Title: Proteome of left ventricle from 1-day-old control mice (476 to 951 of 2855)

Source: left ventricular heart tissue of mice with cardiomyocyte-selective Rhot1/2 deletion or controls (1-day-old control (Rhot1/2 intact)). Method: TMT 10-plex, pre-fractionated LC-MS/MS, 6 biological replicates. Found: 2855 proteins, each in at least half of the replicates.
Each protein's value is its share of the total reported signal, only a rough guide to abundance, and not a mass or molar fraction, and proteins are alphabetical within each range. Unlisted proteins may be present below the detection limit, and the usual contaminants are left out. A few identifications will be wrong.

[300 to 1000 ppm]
Acad9 [Q8JZN5]; Acss1 [Q99NB1]; Actn1 [Q7TPR4]; Actr2 [P61161]; Actr3 [Q99JY9]; Adprhl1 [Q8BGK2]; Adss1 [P28650]; Afg3l2 [Q8JZQ2]; Aldh5a1 [Q8BWF0]; Atad3a [Q925I1]; Atp5mg [Q9CPQ8]; Banf1 [O54962]; Bsg [P18572].
C1qbp [O35658]; Cand2 [Q6ZQ73]; Cap1 [P40124]; Caprin1 [Q60865]; Capza2 [P47754]; Cdc37 [Q61081]; Cdh2 [P15116]; Cep290 [Q6A078]; Clic1 [Q9Z1Q5]; Clybl [Q8R4N0]; Col1a1 [P11087]; Coq9 [Q8K1Z0]; Cox7a2 [P48771].
Crip1 [P63254]; Cyb5r3 [Q9DCN2]; Dbt [P53395]; Dctn2 [Q99KJ8]; Ddx1 [Q91VR5]; Dhx9 [O70133]; Dnaja2 [Q9QYJ0]; Eif2s1 [Q6ZWX6]; Eif2s3x/Eif2s3y [Q9Z0N1]; Eif4g1 [Q6NZJ6]; Elob [P62869]; Ephx2 [P34914]; Erh [P84089].
Fam162a [Q9D6U8]; Fbn1 [Q61554]; Fxr1 [Q61584]; Gars1 [Q9CZD3]; Gfm1 [Q8K0D5]; Glo1 [Q9CPU0]; Gsto1 [O09131]; H1-0 [P10922]; H1-1 [P43275]; H1-4 [P43274]; H2ax [P27661]; Hccs [P53702]; Hdgf [P51859].
Hsd17b10 [O08756]; Hspb7 [P35385]; Ilk [O55222]; Ipo5 [Q8BKC5]; Kars1 [Q99MN1]; Khsrp [Q3U0V1]; Ktn1 [Q61595]; Lap3 [Q9CPY7]; Letm1 [Q9Z2I0]; Lsm5 [P62322]; M6pr [P24668]; Marcks [P26645]; Micos13 [Q8R404].
Mpc2 [Q9D023]; Nap1l4 [Q78ZA7]; Ndufa13 [Q9ERS2]; Ndufa3 [Q9CQ91]; Ndufab1 [Q9CR21]; Ndufb11 [O09111]; Ndufb4 [Q9CQC7]; Ndufb5 [Q9CQH3]; Nedd8 [P29595]; Npepps [Q11011]; Ola1 [Q9CZ30]; Opa1 [P58281]; Pafah1b1 [P63005].
Pcbp1 [P60335]; Pcbp2 [Q61990]; Pcca [Q91ZA3]; Pcna [P17918]; Pdcd6ip [Q9WU78]; Pdia4 [P08003]; Pdlim1 [O70400]; Pfkl [P12382]; Plin3 [Q9DBG5]; Pmpca [Q9DC61]; Ppa2 [Q91VM9]; Ppid [Q9CR16]; Ppp1r12b [Q8BG95].
Prpf19 [Q99KP6]; Psmb7 [P70195]; Psmc2 [P46471]; Psmc4 [P54775]; Psmc5 [P62196]; Psmc6 [P62334]; Psmd11 [Q8BG32]; Psmd13 [Q9WVJ2]; Psmd3 [P14685]; Ptbp1 [P17225]; Ptma [P26350]; Ptms [Q9D0J8]; Rab10 [P61027].
Rab14 [Q91V41]; Rab7a [P51150]; Rac1/Rac3/Rac2 [P63001]; Ranbp1 [P34022]; Rbm3 [O89086]; Rnh1 [Q91VI7]; Rpl18 [P35980]; Rpl23 [P62830]; Rpl24 [Q8BP67]; Rpl31 [P62900]; Rps15 [P62843]; Rtcb [Q99LF4]; Rtn4 [Q99P72].
S100a13 [P97352]; Sars1 [P26638]; Scp2 [P32020]; Selenbp1/Selenbp2 [P17563]; Septin2 [P42208]; Serpinb6 [Q60854]; Sh3bgr [Q9WUZ7]; Skp1 [Q9WTX5]; Slc25a20 [Q9Z2Z6]; Smpx [Q9DC77]; Snd1 [Q78PY7]; Snrpd2 [P62317]; Snta1 [Q61234].
Srsf1 [Q6PDM2]; Srsf3 [P84104]; Ssb [P32067]; Timm44 [O35857]; Tjp2 [Q9Z0U1]; Tmod1 [P49813]; Trim72 [Q1XH17]; Ube2n [P61089]; Uqcrq [Q9CQ69]; Usp5 [P56399]; Vapa [Q9WV55]; Xirp1 [O70373]; Ywhab [Q9CQV8].

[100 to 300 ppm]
Aars1 [Q8BGQ7]; Abce1 [P61222]; Ablim1 [Q8K4G5]; Acadsb [Q9DBL1]; Aco1 [P28271]; Acyp1 [P56376]; Acyp2 [P56375]; Adsl [P54822]; Afg2a/Katnal2 [Q3UMC0]; Ahsa1 [Q8BK64]; Ak3 [Q9WTP7]; Akap12 [Q9WTQ5]; Akr1a1 [Q9JII6]; Akr7a2 [Q8CG76]; Aldh1l2 [Q8K009]; Aldh4a1 [Q8CHT0]; Anp32b [Q9EST5]; Anxa1 [P10107]; Anxa3 [O35639]; Anxa7 [Q07076]; Apobec2 [Q9WV35]; Apoo [Q9DCZ4]; Arcn1 [Q5XJY5]; Arf1/Arf3 [P84078]; Arf4 [P61750]; Arhgap1 [Q5FWK3]; Arhgdib [Q61599]; Arpc3 [Q9JM76]; Arpc4 [P59999].
Arpc5 [Q9CPW4]; Asph [Q8BSY0]; Atic [Q9CWJ9]; Atox1 [O08997]; Atp5mj [P56379]; Auh [Q9JLZ3]; Bag2 [Q91YN9]; Bag3 [Q9JLV1]; Bcam [Q9R069]; Bcap31 [Q61335]; Bcat2 [O35855]; Btf3 [Q64152]; Btf3l4 [Q9CQH7]; Bzw1 [Q9CQC6]; Bzw2 [Q91VK1]; Cand1 [Q6ZQ38]; Capns1 [O88456]; Capza1 [P47753]; Cat [P24270]; Cbx5 [Q61686]; Cdv3 [Q4VAA2]; Cfap58 [B2RW38]; Chchd2 [Q9D1L0]; Chmp4b [Q9D8B3]; Clta [O08585]; Cltb [Q6IRU5]; Cluh [Q5SW19]; Col6a1 [Q04857]; Col6a2 [Q02788].
Copa [Q8CIE6]; Cops4 [O88544]; Coq8a [Q60936]; Coro1c [Q9WUM4]; Cotl1 [Q9CQI6]; Cox17 [P56394]; Cox7a1 [P56392]; Cox7c [P17665]; Csde1 [Q91W50]; Cse1l [Q9ERK4]; Cstb [Q62426]; Ctnna3 [Q65CL1]; Ctnnb1 [Q02248]; Ctps1 [P70698]; Ctsb [P10605]; Dcn [P28654]; Dctn1 [O08788]; Dctn3 [Q9Z0Y1]; Ddah2 [Q99LD8]; Ddb1 [Q3U1J4]; Ddx17 [Q501J6]; Dhrs4 [Q99LB2]; Dync1i2 [O88487]; Dync1li1 [Q8R1Q8]; Dynll2 [Q9D0M5]; Eci2 [Q9WUR2]; Ehd1 [Q9WVK4]; Ehd2 [Q8BH64]; Eif1ax/Eif1a [Q8BMJ3].
Eif2s2 [Q99L45]; Eif3b [Q8JZQ9]; Eif3c [Q8R1B4]; Eif3d [O70194]; Eif3g [Q9Z1D1]; Eif3h [Q91WK2]; Eif3i [Q9QZD9]; Eif3j1/Eif3j2 [Q3UGC7]; Eif3l [Q8QZY1]; Eif4a3 [Q91VC3]; Eif4b [Q8BGD9]; Eif4e [P63073]; Eif4h [Q9WUK2]; Eif5 [P59325]; Elavl1 [P70372]; Eloc [P83940]; Erp29 [P57759]; Etf1 [Q8BWY3]; Ewsr1 [Q61545]; Fahd1 [Q8R0F8]; Fam136a [Q9CR98]; Fgd5 [Q80UZ0]; Fhl1 [P97447]; Fis1 [Q9CQ92]; Frem1 [Q684R7]; Fscn1 [Q61553]; Fundc2 [Q9D6K8]; G3bp1 [P97855]; Gart [Q64737].
Gc [P21614]; Gdi1 [P50396]; Gja1 [P23242]; Glg1 [Q61543]; Glod4 [Q9CPV4]; Glrx3 [Q9CQM9]; Glrx5 [Q80Y14]; Gmpr [Q9DCZ1]; Gnai2 [P08752]; Gnb2/Gnb4 [P62880]; Gps1 [Q99LD4]; Gpx4 [O70325]; Grb2 [Q60631]; Grhpr [Q91Z53]; Gspt1/Gspt2 [Q8R050]; Gsta4 [P24472]; Gstm1 [P10649]; Gstm2 [P15626]; Gys1 [Q9Z1E4]; H3c2 [P84228]; Hars1 [Q61035]; Hdlbp [Q8VDJ3]; Hibadh [Q99L13]; Hint2 [Q9D0S9]; Hmga1 [P17095]; Hmgb3 [O54879]; Hmgcl [P38060]; Hmgn1 [P18608]; Hmgn5 [Q9JL35].
Hnrnpa3 [Q8BG05]; Hnrnpdl [Q9Z130]; Hnrnpul2 [Q00PI9]; Hpx [Q91X72]; Hspb2 [Q99PR8]; Iars2 [Q8BIJ6]; Ide [Q9JHR7]; Ilf2 [Q9CXY6]; Iqca1l [A6H690]; Iscu [Q9D7P6]; Itpa [Q9D892]; Kcnu1 [O54982]; Kgd4 [Q9CQX8]; Khdrbs1 [Q60749]; Klhl41 [A2AUC9]; Larp1 [Q6ZQ58]; Lasp1 [Q61792]; Lrpap1 [P55302]; Lrrc59 [Q922Q8]; Luc7l2 [Q7TNC4]; Lum [P51885]; Lypla1 [P97823]; Macrod1 [Q922B1]; Manf [Q9CXI5]; Mapk1 [P63085]; Mapre1 [Q61166]; Mapre2 [Q8R001]; Mcam [Q8R2Y2]; Mccc1 [Q99MR8].
Metap2 [O08663]; Mmut [P16332]; Mob4 [Q6PEB6]; Mpi [Q924M7]; Mrpl12 [Q9DB15]; Msra [Q9D6Y7]; Mtch2 [Q791V5]; Mthfd1 [Q922D8]; Mtnd5 [P03921]; Mtpn [P62774]; Mtx2 [O88441]; Myadm [O35682]; Myh11 [O08638]; Mylk3 [Q3UIZ8]; Myo18a [Q9JMH9]; Myo1c [Q9WTI7]; Naa15 [Q80UM3]; Nap1l1 [P28656]; Ncam1 [P13595]; Ndufb1 [P0DN34]; Ndufb3 [Q9CQZ6]; Ndufb7 [Q9CR61]; Ndufb8 [Q9D6J5]; Ndufc2 [Q9CQ54]; Ndufv3 [Q8BK30]; Nedd4 [P46935]; Nit2 [Q9JHW2]; Nme1 [P15532]; Nppa [P05125].
Nsfl1c [Q9CZ44]; Nt5c3a [Q9D020]; Nucb1 [Q02819]; Nudc [O35685]; Numa1 [E9Q7G0]; Nutf2 [P61971]; Obsl1 [D3YYU8]; Otub1 [Q7TQI3]; Oxnad1 [Q8VE38]; Pacsin2 [Q9WVE8]; Pccb [Q99MN9]; Pdap1 [Q3UHX2]; Pdcd5 [P56812]; Pdk2 [Q9JK42]; Pex19 [Q8VCI5]; Pfdn2 [O70591]; Pgls [Q9CQ60]; Pgm5 [Q8BZF8]; Pitpna [P53810]; Pitrm1 [Q8K411]; Pmpcb [Q9CXT8]; Popdc1 [Q9ES83]; Ppp1r12a [Q9DBR7]; Ppp2ca [P63330]; Prdx4 [O08807]; Prkaca/Prkacb [P05132]; Prkar2a [P12367]; Prkcsh [O08795]; Psip1 [Q99JF8].
Psma2 [P49722]; Psmb1 [O09061]; Psmb2 [Q9R1P3]; Psmb4 [P99026]; Psmb6 [Q60692]; Psmc1 [P62192]; Psmd12 [Q9D8W5]; Psmd14 [O35593]; Psmd4 [O35226]; Psmd6 [Q99JI4]; Psmd8 [Q9CX56]; Ptges2 [Q8BWM0]; Pura [P42669]; Pygl [Q9ET01]; Rab1b [Q9D1G1]; Rab2a/Rab2b [P53994]; Rab6a/Rab6b [P35279]; Rad23b [P54728]; Raly [Q64012]; Rars1 [Q9D0I9]; Rbp1 [Q00915]; Rfc1 [P35601]; Rhoa [Q9QUI0]; Rmdn1 [Q9DCV4]; Rpl14 [Q9CR57]; Rpl19 [P84099]; Rpl22 [P67984]; Rpl27a [P14115]; Rpl35 [Q6ZWV7].
Rpl37a [P61514]; Rpl38 [Q9JJI8]; Rpn1 [Q91YQ5]; Rps14 [P62264]; Rps20 [P60867]; Rps21 [Q9CQR2]; Rps26 [P62855]; Rps28 [P62858]; Rps29 [P62274]; Rsu1 [Q01730]; S100a1 [P56565]; S100a10 [P08207]; S100a9 [P31725]; Safb [D3YXK2]; Sec31a [Q3UPL0]; Septin9 [Q80UG5]; Serpina1e [Q00898]; Set [Q9EQU5]; Sf3a1 [Q8K4Z5]; Sgta [Q8BJU0]; Sh3bgrl [Q9JJU8]; Slc16a1 [P53986]; Slk [O54988]; Snrnp70 [Q62376]; Snrpb/Snrpn [P27048]; Snrpd3 [P62320]; Spr [Q64105]; Sptb [P15508]; Sptbn1 [Q62261].
Srsf2 [Q62093]; Stk39 [Q9Z1W9]; Sub1 [P11031]; Sugt1 [Q9CX34]; Tardbp [Q921F2]; Tfam [P40630]; Tfrc [Q62351]; Thrap3 [Q569Z6]; Timm10 [P62073]; Timm13 [P62075]; Timm9 [Q9WV98]; Tmed10 [Q9D1D4]; Tmed9 [Q99KF1]; Tmsb10 [Q6ZWY8]; Tmsb4x [P20065]; Tns1 [E9Q0S6]; Tomm20 [Q9DCC8]; Tomm40 [Q9QYA2]; Tpm3 [P21107]; Tpp2 [Q64514]; Trdn [E9Q9K5]; Trim54 [Q9ERP3]; Tsfm [Q9CZR8]; Tubb2a/Tubb2b [Q7TMM9]; Txlnb [Q8VBT1]; Txn2 [P97493]; Txndc17 [Q9CQM5]; Txnl1 [Q8CDN6]; U2af2 [P26369].
Uba2 [Q9Z1F9]; Ube2m [P61082]; Ube2v1 [Q9CZY3]; Ubr2 [Q6WKZ8]; Uchl1 [Q9R0P9]; Uqcr10 [Q8R1I1]; Usp14 [Q9JMA1]; Vapb [Q9QY76]; Vps29 [Q9QZ88]; Vps35 [Q9EQH3]; Vwa8 [Q8CC88]; Yars1 [Q91WQ3]; Ybx1 [P62960]; Ykt6 [Q9CQW1].